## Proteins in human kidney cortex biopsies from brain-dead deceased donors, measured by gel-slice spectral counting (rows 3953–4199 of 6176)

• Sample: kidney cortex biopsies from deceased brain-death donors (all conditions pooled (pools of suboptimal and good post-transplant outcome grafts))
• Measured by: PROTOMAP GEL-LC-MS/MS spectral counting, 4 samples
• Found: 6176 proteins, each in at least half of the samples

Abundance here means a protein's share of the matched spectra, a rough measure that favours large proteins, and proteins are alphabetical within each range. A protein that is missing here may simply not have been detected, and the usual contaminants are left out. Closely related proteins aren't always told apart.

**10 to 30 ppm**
gene name	accession	protein
AADAT	Q8N5Z0	Kynurenine/alpha-aminoadipate aminotransferase, mitochondrial
ABCB10	Q9NRK6	ATP-binding cassette sub-family B member 10, mitochondrial
ABCB6	Q9NP58	ATP-binding cassette sub-family B member 6
ABCF1	Q8NE71	ATP-binding cassette sub-family F member 1
ADGRE5	P48960	Adhesion G protein-coupled receptor E5
AGAP1	Q9UPQ3	Arf-GAP with GTPase, ANK repeat and PH domain-containing protein 1
AGO2	Q9UKV8	Protein argonaute-2
AIDA	Q96BJ3	Axin interactor, dorsalization-associated protein
AKT1	P31749	RAC-alpha serine/threonine-protein kinase
AKT2	P31751	RAC-beta serine/threonine-protein kinase
ALKBH5	Q6P6C2	RNA demethylase ALKBH5
ALOX5AP	P20292	Arachidonate 5-lipoxygenase-activating protein
ARFGAP1	Q8N6T3	ADP-ribosylation factor GTPase-activating protein 1
ARHGEF18	Q6ZSZ5	Rho guanine nucleotide exchange factor 18
ARHGEF5	Q12774	Rho guanine nucleotide exchange factor 5
ARID1A	O14497	AT-rich interactive domain-containing protein 1A
ASB9	Q96DX5	Ankyrin repeat and SOCS box protein 9
ATM	Q13315	Serine-protein kinase ATM
ATP6V1C2	Q8NEY4	V-type proton ATPase subunit C 2
BCAP29	Q9UHQ4	B-cell receptor-associated protein 29
BCAS2	O75934	Pre-mRNA-splicing factor SPF27
BCL2L1	Q07817	Bcl-2-like protein 1
BET1	O15155	BET1 homolog
BICD2	Q8TD16	Protein bicaudal D homolog 2
BLOC1S3	Q6QNY0	Biogenesis of lysosome-related organelles complex 1 subunit 3
BLOC1S5	Q8TDH9	Biogenesis of lysosome-related organelles complex 1 subunit 5
BNIP3	Q12983	BCL2/adenovirus E1B 19 kDa protein-interacting protein 3
C1QB	P02746	Complement C1q subcomponent subunit B
C6orf136	Q5SQH8	Uncharacterized protein C6orf136
CALCOCO1	Q9P1Z2	Calcium-binding and coiled-coil domain-containing protein 1
CCDC43	Q96MW1	Coiled-coil domain-containing protein 43
CCDC50	Q8IVM0	Coiled-coil domain-containing protein 50
CCDC8	Q9H0W5	Coiled-coil domain-containing protein 8
CD47	Q08722	Leukocyte surface antigen CD47
CDC42BPA	Q5VT25	Serine/threonine-protein kinase MRCK alpha
CDKN1B	P46527	Cyclin-dependent kinase inhibitor 1B
CEBPZOS	A8MTT3	Protein CEBPZOS
CEPT1	Q9Y6K0	Choline/ethanolaminephosphotransferase 1
CFAP20	Q9Y6A4	Cilia- and flagella-associated protein 20
CHCHD1	Q96BP2	Small ribosomal subunit protein mS37
CHCHD10	Q8WYQ3	Coiled-coil-helix-coiled-coil-helix domain-containing protein 10, mitochondrial
CHCHD4	Q8N4Q1	Mitochondrial intermembrane space import and assembly protein 40
CHLSN	Q9BRJ6	Protein cholesin
CHMP3	Q9Y3E7	Charged multivesicular body protein 3
CIAO2B	Q9Y3D0	Cytosolic iron-sulfur assembly component 2B
CLDN2	P57739	Claudin-2
CLDN7	O95471	Claudin-7
CLIP2	Q9UDT6	CAP-Gly domain-containing linker protein 2
CNOT9	Q92600	CCR4-NOT transcription complex subunit 9
CNRIP1	Q96F85	CB1 cannabinoid receptor-interacting protein 1
COQ3	Q9NZJ6	Ubiquinone biosynthesis O-methyltransferase, mitochondrial
CRADD	P78560	Death domain-containing protein CRADD
CRELD1	Q96HD1	Protein disulfide isomerase CRELD1
CRYBB3	P26998	Beta-crystallin B3
CSNK1D	P48730	Casein kinase I isoform delta
CSTF1	Q05048	Cleavage stimulation factor subunit 1
CTDSP1	Q9GZU7	Carboxy-terminal domain RNA polymerase II polypeptide A small phosphatase 1
CYBB	P04839	NADPH oxidase 2
DAP	P51397	Death-associated protein 1
DDX41	Q9UJV9	Probable ATP-dependent RNA helicase DDX41
DEPDC1	Q5TB30	DEP domain-containing protein 1A
DHX16	O60231	Pre-mRNA-splicing factor ATP-dependent RNA helicase DHX16
DNM3	Q9UQ16	Dynamin-3
ECE1	P42892	Endothelin-converting enzyme 1
ECSIT	Q9BQ95	Evolutionarily conserved signaling intermediate in Toll pathway, mitochondrial
EGLN1	Q9GZT9	Egl nine homolog 1
EIF2D	P41214	Eukaryotic translation initiation factor 2D
ENDOG	Q14249	Endonuclease G, mitochondrial
ENTPD1	P49961	Ectonucleoside triphosphate diphosphohydrolase 1
EPHB4	P54760	Ephrin type-B receptor 4
ERLEC1	Q96DZ1	Endoplasmic reticulum lectin 1
EXOC6	Q8TAG9	Exocyst complex component 6
FBXO22	Q8NEZ5	F-box only protein 22
FCER1G	P30273	High affinity immunoglobulin epsilon receptor subunit gamma
FHIP2A	Q5W0V3	FHF complex subunit HOOK interacting protein 2A
FMNL3	Q8IVF7	Formin-like protein 3
GFER	P55789	FAD-linked sulfhydryl oxidase ALR
GIPC1	O14908	PDZ domain-containing protein GIPC1
GNG5	P63218	Guanine nucleotide-binding protein G(I)/G(S)/G(O) subunit gamma-5
GRB7	Q14451	Growth factor receptor-bound protein 7
GSK3B	P49841	Glycogen synthase kinase-3 beta
GTF3C1	Q12789	General transcription factor 3C polypeptide 1
GTF3C5	Q9Y5Q8	General transcription factor 3C polypeptide 5
HMGN5	P82970	High mobility group nucleosome-binding domain-containing protein 5
HPS6	Q86YV9	BLOC-2 complex member HPS6
HSPB8	Q9UJY1	Heat shock protein beta-8
HYI	Q5T013	Putative hydroxypyruvate isomerase
IFI35	P80217	Interferon-induced 35 kDa protein
IGKV3-20	P01619	Immunoglobulin kappa variable 3-20
IGSF8	Q969P0	Immunoglobulin superfamily member 8
IL18	Q14116	Interleukin-18
INTS1	Q8N201	Integrator complex subunit 1
INTS6	Q9UL03	Integrator complex subunit 6
IRF2BP2	Q7Z5L9	Interferon regulatory factor 2-binding protein 2
IRF6	O14896	Interferon regulatory factor 6
ITGA5	P08648	Integrin alpha-5
ITGA7	Q13683	Integrin alpha-7
ITGB5	P18084	Integrin beta-5
IVNS1ABP	Q9Y6Y0	Influenza virus NS1A-binding protein
KANK1	Q14678	KN motif and ankyrin repeat domain-containing protein 1
KIAA1671	Q9BY89	Uncharacterized protein KIAA1671
KIF3B	O15066	Kinesin-like protein KIF3B
KLHDC7A	Q5VTJ3	Kelch domain-containing protein 7A
KLKB1	P03952	Plasma kallikrein
LRRC8A	Q8IWT6	Volume-regulated anion channel subunit LRRC8A
LSG1	Q9H089	Large subunit GTPase 1 homolog
LSR	Q86X29	Lipolysis-stimulated lipoprotein receptor
LTBP4	Q8N2S1	Latent-transforming growth factor beta-binding protein 4
LY75	O60449	Lymphocyte antigen 75
MAFK	O60675	Transcription factor MafK
MAGI2	Q86UL8	Membrane-associated guanylate kinase, WW and PDZ domain-containing protein 2
MAP1LC3B2	A6NCE7	Microtubule-associated protein 1 light chain 3 beta 2
METTL16	Q86W50	RNA N(6)-adenosine-methyltransferase METTL16
MGAT1	P26572	Alpha-1,3-mannosyl-glycoprotein 2-beta-N-acetylglucosaminyltransferase
MGP	P08493	Matrix Gla protein
MRPL33	O75394	Large ribosomal subunit protein bL33m
MRPL34	Q9BQ48	Large ribosomal subunit protein bL34m
MRPS24	Q96EL2	Small ribosomal subunit protein uS3m
MRTO4	Q9UKD2	mRNA turnover protein 4 homolog
MYO19	Q96H55	Unconventional myosin-XIX
MYORG	Q6NSJ0	Myogenesis-regulating glycosidase
NADSYN1	Q6IA69	Glutamine-dependent NAD(+) synthetase
NBEA	Q8NFP9	Neurobeachin
NCALD	P61601	Neurocalcin-delta
NDRG3	Q9UGV2	Protein NDRG3
NECAP1	Q8NC96	Adaptin ear-binding coat-associated protein 1
NEMF	O60524	Ribosome quality control complex subunit NEMF
NFASC	O94856	Neurofascin
NHLRC3	Q5JS37	NHL repeat-containing protein 3
NOL3	O60936	Nucleolar protein 3
NOSTRIN	Q8IVI9	Nostrin
NPC1	O15118	NPC intracellular cholesterol transporter 1
NR2C2AP	Q86WQ0	Nuclear receptor 2C2-associated protein
NRDC	O43847	Nardilysin
NUDT14	O95848	Uridine diphosphate glucose pyrophosphatase NUDT14
NUFIP2	Q7Z417	FMR1-interacting protein NUFIP2
NUP35	Q8NFH5	Nucleoporin NUP35
NUP62	P37198	Nuclear pore glycoprotein p62
PAF1	Q8N7H5	RNA polymerase II-associated factor 1 homolog
PARL	Q9H300	Presenilin-associated rhomboid-like protein, mitochondrial
PARP9	Q8IXQ6	Protein mono-ADP-ribosyltransferase PARP9
PCID2	Q5JVF3	PCI domain-containing protein 2
PDCD11	Q14690	Protein RRP5 homolog
PDCD4	Q53EL6	Programmed cell death protein 4
PDGFRA	P16234	Platelet-derived growth factor receptor alpha
PDK4	Q16654	[Pyruvate dehydrogenase (acetyl-transferring)] kinase isozyme 4, mitochondrial
PEX5	P50542	Peroxisomal targeting signal 1 receptor
PEX6	Q13608	Peroxisomal ATPase PEX6
PHKG2	P15735	Phosphorylase b kinase gamma catalytic chain, liver/testis isoform
PIK3R2	O00459	Phosphatidylinositol 3-kinase regulatory subunit beta
PLA2G15	Q8NCC3	Lysosomal phospholipase A and acyltransferase
PLA2G2A	P14555	Phospholipase A2, membrane associated
PLBD1	Q6P4A8	Phospholipase B-like 1
PLCD4	Q9BRC7	1-phosphatidylinositol 4,5-bisphosphate phosphodiesterase delta-4
PLCG1	P19174	1-phosphatidylinositol 4,5-bisphosphate phosphodiesterase gamma-1
PLSCR1	O15162	Phospholipid scramblase 1
POGLUT1	Q8NBL1	Protein O-glucosyltransferase 1
POGZ	Q7Z3K3	Pogo transposable element with ZNF domain
POLR1C	O15160	DNA-directed RNA polymerases I and III subunit RPAC1
PON2	Q15165	Serum paraoxonase/arylesterase 2
PPIP5K2	O43314	Inositol hexakisphosphate and diphosphoinositol-pentakisphosphate kinase 2
PPP4C	P60510	Serine/threonine-protein phosphatase 4 catalytic subunit
PPP4R2	Q9NY27	Serine/threonine-protein phosphatase 4 regulatory subunit 2
PPP6R1	Q9UPN7	Serine/threonine-protein phosphatase 6 regulatory subunit 1
PPWD1	Q96BP3	Peptidylprolyl isomerase domain and WD repeat-containing protein 1
PQBP1	O60828	Polyglutamine-binding protein 1
PRCC	Q92733	Proline-rich protein PRCC
PRKD1	Q15139	Serine/threonine-protein kinase D1
PRORP	O15091	Mitochondrial ribonuclease P catalytic subunit
PRPF40A	O75400	Pre-mRNA-processing factor 40 homolog A
PSMB10	P40306	Proteasome subunit beta type-10
PTP4A2	Q12974	Protein tyrosine phosphatase type IVA 2
PTRH1	Q86Y79	Peptidyl-tRNA hydrolase
PXK	Q7Z7A4	PX domain-containing protein kinase-like protein
QSOX2	Q6ZRP7	Sulfhydryl oxidase 2
QTRT1	Q9BXR0	Queuine tRNA-ribosyltransferase catalytic subunit 1
RAB11FIP1	Q6WKZ4	Rab11 family-interacting protein 1
RAB23	Q9ULC3	Ras-related protein Rab-23
RAB3IL1	Q8TBN0	Guanine nucleotide exchange factor for Rab-3A
RABAC1	Q9UI14	Prenylated Rab acceptor protein 1
RALBP1	Q15311	RalA-binding protein 1
RBM15	Q96T37	RNA-binding protein 15
RETN	Q9HD89	Resistin
RNF20	Q5VTR2	E3 ubiquitin-protein ligase BRE1A
RNF214	Q8ND24	RING finger protein 214
RNLS	Q5VYX0	Renalase
RNMT	O43148	mRNA cap guanine-N(7) methyltransferase
SARG	Q9BW04	Specifically androgen-regulated gene protein
SCAMP4	Q969E2	Secretory carrier-associated membrane protein 4
SEC14L2	O76054	SEC14-like protein 2
SENP8	Q96LD8	Sentrin-specific protease 8
SFRP1	Q8N474	Secreted frizzled-related protein 1
SH2B1	Q9NRF2	SH2B adapter protein 1
SH3TC1	Q8TE82	SH3 domain and tetratricopeptide repeat-containing protein 1
SIPA1L1	O43166	Signal-induced proliferation-associated 1-like protein 1
SLAIN2	Q9P270	SLAIN motif-containing protein 2
SLC22A5	O76082	Organic cation/carnitine transporter 2
SLC25A36	Q96CQ1	Solute carrier family 25 member 36
SLC34A3	Q8N130	Sodium-dependent phosphate transport protein 2C
SLC7A5	Q01650	Large neutral amino acids transporter small subunit 1
SLIT3	O75094	Slit homolog 3 protein
SLTM	Q9NWH9	SAFB-like transcription modulator
SMCHD1	A6NHR9	Structural maintenance of chromosomes flexible hinge domain-containing protein 1
SNX7	Q9UNH6	Sorting nexin-7
SNX8	Q9Y5X2	Sorting nexin-8
SPINT1	O43278	Kunitz-type protease inhibitor 1
SSR1	P43307	Translocon-associated protein subunit alpha
STAG1	Q8WVM7	Cohesin subunit SA-1
STING1	Q86WV6	Stimulator of interferon genes protein
STRN4	Q9NRL3	Striatin-4
STX8	Q9UNK0	Syntaxin-8
SYVN1	Q86TM6	E3 ubiquitin-protein ligase synoviolin
TAOK3	Q9H2K8	Serine/threonine-protein kinase TAO3
TARS3	A2RTX5	Threonine--tRNA ligase 2, cytoplasmic
TBC1D1	Q86TI0	TBC1 domain family member 1
TBC1D23	Q9NUY8	TBC1 domain family member 23
TBL1XR1	Q9BZK7	F-box-like/WD repeat-containing protein TBL1XR1
TFB1M	Q8WVM0	Dimethyladenosine transferase 1, mitochondrial
TGFBRAP1	Q8WUH2	Transforming growth factor-beta receptor-associated protein 1
THOC5	Q13769	THO complex subunit 5
TIMM23	O14925	Mitochondrial import inner membrane translocase subunit Tim23
TIMP3	P35625	Metalloproteinase inhibitor 3
TMEM134	Q9H6X4	Transmembrane protein 134
TMEM19	Q96HH6	Transmembrane protein 19
TMEM192	Q8IY95	Transmembrane protein 192
TMEM222	Q9H0R3	Transmembrane protein 222
TMEM65	Q6PI78	Transmembrane protein 65
TMEM70	Q9BUB7	Transmembrane protein 70, mitochondrial
TNFSF13	O75888	Tumor necrosis factor ligand superfamily member 13
TOP2B	Q02880	DNA topoisomerase 2-beta
TRAPPC4	Q9Y296	Trafficking protein particle complex subunit 4
TRAPPC9	Q96Q05	Trafficking protein particle complex subunit 9
TRMU	O75648	Mitochondrial tRNA-specific 2-thiouridylase 1
TRPT1	Q86TN4	tRNA 2'-phosphotransferase 1
UBR3	Q6ZT12	E3 ubiquitin-protein ligase UBR3
UBR5	O95071	E3 ubiquitin-protein ligase UBR5
UQCC3	Q6UW78	Ubiquinol-cytochrome-c reductase complex assembly factor 3
USP2	O75604	Ubiquitin carboxyl-terminal hydrolase 2
UVRAG	Q9P2Y5	UV radiation resistance-associated gene protein
VAMP5	O95183	Vesicle-associated membrane protein 5
WDR7	Q9Y4E6	WD repeat-containing protein 7
WIPF2	Q8TF74	WAS/WASL-interacting protein family member 2
XRN1	Q8IZH2	5'-3' exoribonuclease 1
YIPF4	Q9BSR8	Protein YIPF4
YTHDC1	Q96MU7	YTH domain-containing protein 1
ZCCHC8	Q6NZY4	Zinc finger CCHC domain-containing protein 8
ZFPL1	O95159	Zinc finger protein-like 1